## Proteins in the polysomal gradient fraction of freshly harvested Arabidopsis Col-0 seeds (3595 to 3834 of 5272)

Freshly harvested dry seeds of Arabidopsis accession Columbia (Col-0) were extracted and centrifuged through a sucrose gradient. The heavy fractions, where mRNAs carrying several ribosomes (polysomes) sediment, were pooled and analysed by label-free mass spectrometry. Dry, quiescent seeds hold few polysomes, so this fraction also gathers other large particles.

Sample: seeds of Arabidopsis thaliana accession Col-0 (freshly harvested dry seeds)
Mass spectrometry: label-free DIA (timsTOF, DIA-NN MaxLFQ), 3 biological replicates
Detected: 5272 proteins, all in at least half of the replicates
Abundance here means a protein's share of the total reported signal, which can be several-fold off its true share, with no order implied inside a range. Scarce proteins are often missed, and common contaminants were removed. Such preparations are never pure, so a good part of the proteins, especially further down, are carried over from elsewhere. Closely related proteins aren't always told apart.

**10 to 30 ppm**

| gene | name |
| --- | --- |
| 3BETAHSD/D1 | 3beta-hydroxysteroid-dehydrogenase/decarboxylase isoform 1 |
| 4CLL4 | OPC-6:CoA ligase |
| AAAS | Aladin |
| AHASS1 | Acetolactate synthase small subunit 1, chloroplastic |
| AHL | 3',5'-bisphosphate nucleotidase AHL |
| AKR2B | Ankyrin repeat domain-containing protein 2B |
| ANU10 | Deneddylase |
| APUM6 | Pumilio homolog 6, chloroplastic |
| ASA2 | Anthranilate synthase alpha subunit 2, chloroplastic |
| At1g01180 | S-adenosyl-L-methionine-dependent methyltransferases superfamily protein |
| At1g04430 | Probable methyltransferase PMT8 |
| At1g04850 | F13M7.16 protein |
| At1g05070 | At1g05070/T7A14_6 |
| At1g05430 | Uncharacterized protein At1g05430 |
| At1g07990 | At1g07990/T6D22_5 |
| At1g10580 | Pre-mRNA-processing factor 17 |
| At1g16180 | Serinc-domain containing serine and sphingolipid biosynthesis protein |
| At1g19110 | Inter-alpha-trypsin inhibitor heavy chain-like protein |
| At1g22750 | AT1G22750 protein |
| At1g35220 | FAM91 carboxy-terminus protein |
| At1g48840 | Heat-inducible transcription repressor (DUF639) |
| At1g52730 | Serine-threonine kinase receptor-associated protein |
| At1g56423 | Uncharacterized protein |
| At1g60690 | Probable aldo-keto reductase 3 |
| At1g61730 | Probable transcription factor At1g61730 |
| At1g63420 | Glycosyltransferase |
| At1g64650 | Molybdate-anion transporter |
| At1g71780 | WD repeat protein |
| At1g77550 | At1g77550 |
| At1g78150 | N-lysine methyltransferase |
| At2g04740 | BTB/POZ domain-containing protein At2g04740 |
| At2g05830 | Methylthioribose-1-phosphate isomerase |
| At2g12400 | Plasma membrane fusion protein |
| At2g16250 | Probable LRR receptor-like serine/threonine-protein kinase At2g16250 |
| At2g19490 | DNA repair protein recA homolog 3, mitochondrial |
| At2g20330 | At2g20330/F11A3.12 |
| At2g21260 | At2g21260 |
| At2g21820 | At2g21820 |
| At2g22795 | Uncharacterized protein |
| At2g28430 | At2g28430/T1B3.5 |
| At2g34310 | Expressed protein |
| At2g36480 | Pre-mRNA cleavage complex 2 Pcf11-like protein |
| At2g46560 | Transducin family protein / WD-40 repeat family protein |
| At3g05520 | F-actin-capping protein subunit alpha |
| At3g05900 | Neurofilament protein-like protein |
| At3g18940 | Proteasome assembly chaperone 2 |
| At3g21540 | Transducin family protein / WD-40 repeat family protein |
| At3g23620 | Ribosome production factor 2 homolog |
| At3g26700 | non-specific serine/threonine protein kinase |
| At3g27330 | Zinc finger (C3HC4-type RING finger) family protein |
| At3g27390 | Uncharacterized membrane protein At3g27390 |
| At3g33530 | Transducin family protein / WD-40 repeat family protein |
| At3g55605 | At3g55605 |
| At4g08310 | DNA ligase |
| At4g13710 | Probable pectate lyase 15 |
| At4g16800 | Probable enoyl-CoA hydratase 2, mitochondrial |
| At4g18530 | Lysine ketoglutarate reductase trans-splicing-like protein, putative (DUF707) |
| At4g19900 | Uncharacterized protein At4g19900 |
| At4g21700 | RING-type E3 ubiquitin transferase |
| At4g29590 | S-adenosyl-L-methionine-dependent methyltransferases superfamily protein |
| At4g31860 | Probable protein phosphatase 2C 60 |
| At4g32050 | At4g32050 |
| At4g32930 | Uncharacterized protein |
| At4g36750 | Probable NAD(P)H dehydrogenase (quinone) FQR1-like 2 |
| At4g37560 | Acetamidase/Formamidase family protein |
| At4g38670 | Pathogenesis-related thaumatin superfamily protein |
| At4g39860 | Hematological/neurological-like protein |
| At5g08500 | Cleft lip and palate associated transmembrane protein-like |
| At5g12940 | Leucine-rich repeat (LRR) family protein |
| At5g15680 | ARM repeat superfamily protein |
| At5g16730 | WEB family protein At5g16730, chloroplastic |
| At5g22120 | At5g22100 |
| At5g25590 | DNA ligase (DUF630 and DUF632) |
| At5g26110 | non-specific serine/threonine protein kinase |
| At5g38890 | At5g38890 |
| At5g39130 | Germin-like protein subfamily 1 member 16 |
| At5g47090 | AT5g47090/K14A3_4 |
| At5g48370 | At5g48370 |
| At5g53310 | AT5g53310/K19E1_11 |
| At5g54830 | Cytochrome b561, DM13 and DOMON domain-containing protein At5g54830 |
| At5g58950 | At5g58950 |
| At5g65520 | Tetratricopeptide repeat (TPR)-like superfamily protein |
| At5g66150 | Probable alpha-mannosidase At5g66150 |
| At5g67130 | PI-PLC X domain-containing protein At5g67130 |
| ATG18H | Autophagy-related protein 18h |
| BAG6 | BAG family molecular chaperone regulator 6 |
| BAM8 | Beta-amylase 8 |
| BGLU11 | Beta-glucosidase 11 |
| BSK2 | Serine/threonine-protein kinase BSK2 |
| BSK8 | Serine/threonine-protein kinase BSK8 |
| CAMTA2 | Calmodulin-binding transcription activator 2 |
| CCaP2 | Cytosolic calcium-binding protein 2 |
| CDKA-1 | Cyclin-dependent kinase A-1 |
| CDS5 | Phosphatidate cytidylyltransferase 5, chloroplastic |
| CNX2 | GTP 3',8-cyclase, mitochondrial |
| COG6 | Conserved oligomeric Golgi complex subunit 6 |
| CPN60A2 | Chaperonin 60 subunit alpha 2, chloroplastic |
| CSLC5 | Probable xyloglucan glycosyltransferase 5 |
| CSN5A | COP9 signalosome complex subunit 5a |
| CYP71A19 | Cytochrome P450 71A19 |
| CYP71B35 | Cytochrome P450 71B35 |
| CYP72A14 | Cytochrome P450 72A14 |
| DELTA-ADR | AP-3 complex subunit delta |
| DET2 | Steroid 5-alpha-reductase DET2 |
| DXR | 1-deoxy-D-xylulose 5-phosphate reductoisomerase, chloroplastic |
| ECAP | Uncharacterized protein F9D24.20 |
| ECT5 | YTH domain-containing family protein |
| ELP2 | Elongator complex protein 2 |
| ELP4 | Elongator complex protein 4 |
| EMB1441 | Gb|AAF56406.1 |
| EMB2742 | CTP synthase |
| ETFB | Electron transfer flavoprotein subunit beta, mitochondrial |
| EXO70D2 | Exocyst subunit Exo70 family protein |
| F19K23.16 | At1g62225 |
| FEX | Camphor resistance CrcB family protein |
| FH14 | Formin-like protein 14 |
| FIP37 | FKBP12-interacting protein of 37 kDa |
| FKBP17-2 | Peptidyl-prolyl cis-trans isomerase FKBP17-2, chloroplastic |
| FLN2 | Fructokinase-like 2, chloroplastic |
| FTSH9 | ATP-dependent zinc metalloprotease FTSH 9, chloroplastic |
| GA2 | Ent-kaur-16-ene synthase, chloroplastic |
| GATA | Glutamyl-tRNA(Gln) amidotransferase subunit A, chloroplastic/mitochondrial |
| GC5 | Golgin candidate 5 |
| GCP3 | Gamma-tubulin complex component 3 |
| GLU1 | Ferredoxin-dependent glutamate synthase 1, chloroplastic/mitochondrial |
| grpE |  |
| HEN2 | DExH-box ATP-dependent RNA helicase DExH10 |
| HISN6A/HISN6B | Histidinol-phosphate aminotransferase 1, chloroplastic |
| HIT4 | Protein HEAT INTOLERANT 4 |
| HRU1 | AT3G03270 protein |
| I-2 | Protein phosphatase inhibitor 2 |
| ICU11 | 2-oxoglutarate and iron-dependent oxygenase domain-containing protein ICU11 |
| IRX10L | Probable beta-1,4-xylosyltransferase IRX10L |
| ISA3 | Isoamylase 3, chloroplastic |
| ISTL1 | Regulator of Vps4 activity in the MVB pathway protein |
| ITPK1 | Inositol-tetrakisphosphate 1-kinase 1 |
| JMJ21 | Lysine-specific demethylase JMJ21 |
| KTI12 | Protein KTI12 homolog |
| KU70 | ATP-dependent DNA helicase 2 subunit KU70 |
| LARP1B | La-related protein 1B |
| LHT2/At1g67640 | Lysine histidine transporter 2 |
| LIL3.2 | Light-harvesting complex-like protein 3 isotype 2, chloroplastic |
| LON1 | Lon protease homolog 1, mitochondrial |
| LPEAT1 | Lysophospholipid acyltransferase LPEAT1 |
| LSMT-L | [Fructose-bisphosphate aldolase]-lysine N-methyltransferase, chloroplastic |
| LST8-1 | Target of rapamycin complex subunit LST8-1 |
| MBF1C | Multiprotein-bridging factor 1c |
| MCD1 | Protein MULTIPLE CHLOROPLAST DIVISION SITE 1 |
| MCI2.1 | P-loop containing nucleoside triphosphate hydrolases superfamily protein |
| MDN1 | Midasin |
| MJH22.10 | At5g63040 |
| MLP28 | MLP-like protein 28 |
| MOP9.8 | Dipeptidyl peptidase IV-like protein |
| MORF9 | Multiple organellar RNA editing factor 9, chloroplastic |
| MQD22.16 | MraZ |
| MRF2 | MA3 DOMAIN-CONTAINING TRANSLATION REGULATORY FACTOR 2 |
| MSD23.3 | Phosphatidylinositol-glycan biosynthesis class X-like protein |
| MSJ1.22 | fructose-bisphosphatase |
| MSR1 | Protein MANNAN SYNTHESIS-RELATED 1 |
| MTV1 | Protein MODIFIED TRANSPORT TO THE VACUOLE 1 |
| MXC9.22 | AT5g12260/MXC9_22 |
| NAC014 | NAC domain-containing protein 14 |
| NAD-ME1 | NAD-dependent malic enzyme 1, mitochondrial |
| NCA1 | Protein NCA1 |
| NIT4 | Bifunctional nitrilase/nitrile hydratase NIT4 |
| NMT1 | Glycylpeptide N-tetradecanoyltransferase 1 |
| NOT11 | CCR4-NOT transcription complex subunit 11 |
| NSN1 | Guanine nucleotide-binding protein-like NSN1 |
| OFUT14 | O-fucosyltransferase 14 |
| OFUT35 | O-fucosyltransferase 35 |
| OPT5 | Oligopeptide transporter 5 |
| OSB4 | Protein OSB4, chloroplastic |
| OSCA1 | Hyperosmolality-gated Ca2+ permeable channel 1.1 |
| OSCA4.1 | Hyperosmolality-gated Ca2+ permeable channel 4.1 |
| OTU5 | OVARIAN TUMOR DOMAIN-containing deubiquitinating enzyme 5 |
| P4H10 | Probable prolyl 4-hydroxylase 10 |
| P4H9 | Probable prolyl 4-hydroxylase 9 |
| P5CSA | Delta-1-pyrroline-5-carboxylate synthase A |
| PAM68 | Protein PAM68, chloroplastic |
| PES1 | Phytyl ester synthase 1, chloroplastic |
| PFK4 | ATP-dependent 6-phosphofructokinase 4, chloroplastic |
| PGRL1B | PGR5-like protein 1B, chloroplastic |
| PHOX4 | Protein PHOX4 |
| PMK | Phosphomevalonate kinase, peroxisomal |
| PPCS1 | Phosphopantothenate--cysteine ligase 1 |
| PPK1 | non-specific serine/threonine protein kinase |
| PRT6 | E3 ubiquitin-protein ligase PRT6 |
| PSL4 | Glucosidase 2 subunit beta |
| PVA21 | Vesicle-associated protein 2-1 |
| PYR1 | Abscisic acid receptor PYR1 |
| RABA1G | Ras-related protein RABA1g |
| RABA2C | Ras-related protein RABA2c |
| RAD23C | Ubiquitin receptor RAD23c |
| RBGD1 | RNA-binding (RRM/RBD/RNP motifs) family protein |
| RFC4 | Replication factor C subunit 4 |
| RH12 | DEAD-box ATP-dependent RNA helicase 12 |
| RH21 | DEAD-box ATP-dependent RNA helicase 21 |
| RH27 | DEAD-box ATP-dependent RNA helicase 27 |
| RH40 | DEAD-box ATP-dependent RNA helicase 40 |
| RICE2 | Protein RISC-INTERACTING CLEARING 3'-5' EXORIBONUCLEASE 2 |
| RKF3 | Probable LRR receptor-like serine/threonine-protein kinase RKF3 |
| RNR2A | Ribonucleoside-diphosphate reductase small chain A |
| RPS9M | Small ribosomal subunit protein uS9m |
| RRP5 | rRNA biogenesis protein RRP5 |
| RTNLB16 | Reticulon-like protein B16 |
| SAC9 | Probable phosphoinositide phosphatase SAC9 |
| SAMTL | Mitochondrial substrate carrier family protein |
| SBE2.1 | 1,4-alpha-glucan-branching enzyme 2-1, chloroplastic/amyloplastic |
| SCPL27 | Serine carboxypeptidase-like 27 |
| SCPL7 | Serine carboxypeptidase-like 7 |
| SDR5 | Short-chain dehydrogenase reductase 5 |
| SG1 | protein SLOW GREEN 1, chloroplastic |
| SNL3 | Paired amphipathic helix protein Sin3-like 3 |
| SPK1 | Guanine nucleotide exchange factor SPIKE 1 |
| SRK2G | Serine/threonine-protein kinase SRK2G |
| SS3 | Starch synthase 3, chloroplastic/amyloplastic |
| SSL7 | Protein STRICTOSIDINE SYNTHASE-LIKE 7 |
| SVB | At1g56580/F25P12_18 |
| SWAP70 | At2g30880/F7F1.9 |
| SYD | Chromatin structure-remodeling complex protein SYD |
| SYP31 | Syntaxin-31 |
| T19K24.16 | At5g44730 |
| T1B9.26 | PPPDE putative thiol peptidase family protein |
| T32M21_20 | At5g04420 |
| TFCD | Tubulin-folding cofactor D |
| TOPTELOMERE.1 | Retinal-binding protein |
| TRA1B | Phosphotransferases/inositol or phosphatidylinositol kinase |
| TYW1 | S-adenosyl-L-methionine-dependent tRNA 4-demethylwyosine synthase |
| UGT80B1 | Sterol 3-beta-glucosyltransferase UGT80B1 |
| UGT84A3 | UDP-glycosyltransferase 84A3 |
| UGT88A1 | UDP-glycosyltransferase 88A1 |
| UPL4 | E3 ubiquitin-protein ligase UPL4 |
| VLN5 | Villin-5 |
| VPS11 | Vacuolar protein-sorting-associated protein 11 homolog |
| VPS26C | Vacuolar protein sorting-associated protein 26C |
| VPS51 | Vacuolar protein sorting-associated protein 51 homolog |
| WDR5A | COMPASS-like H3K4 histone methylase component WDR5A |
| WHY3 | Single-stranded DNA-binding protein WHY3, chloroplastic |
| XI-I | Myosin-15 |
| ZFWD2 | Zinc finger CCCH domain-containing protein 63 |